== Trypanosoma brucei procyclic cells exposed to mild hydrogen peroxide: proteome change without TrypOx knockdown ==

Non-induced procyclic Trypanosoma brucei 29-13 cells carrying an inducible TrypOx RNAi construct were treated for 3 hours with 50 µM hydrogen peroxide, a dose that does not impair growth of these cells, and compared with PBS-treated cells. TrypOx is a trypanosome homologue of the bacterial redox-regulated chaperone Hsp33. Trypanosomes rely on trypanothione and tryparedoxin-dependent peroxidases rather than glutathione reductase and catalase to remove peroxides.

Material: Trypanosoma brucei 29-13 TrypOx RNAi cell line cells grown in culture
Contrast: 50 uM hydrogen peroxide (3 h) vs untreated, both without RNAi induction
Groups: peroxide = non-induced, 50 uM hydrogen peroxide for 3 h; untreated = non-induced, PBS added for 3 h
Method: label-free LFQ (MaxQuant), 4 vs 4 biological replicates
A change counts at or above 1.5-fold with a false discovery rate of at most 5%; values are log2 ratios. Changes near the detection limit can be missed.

Of 2216 proteins tested, none was higher and 1 lower in “peroxide” than in “untreated”.

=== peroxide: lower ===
Tb09.160.4250 (thioredoxin-dependent peroxiredoxin): -1.2.

The thioredoxin-dependent (tryparedoxin) peroxiredoxin falls, and it falls in peroxide-treated cells whether or not TrypOx is depleted. Because peroxiredoxins are themselves oxidised by peroxide at their reactive cysteines, part of the apparent decrease may reflect modified peptides escaping quantification rather than loss of protein.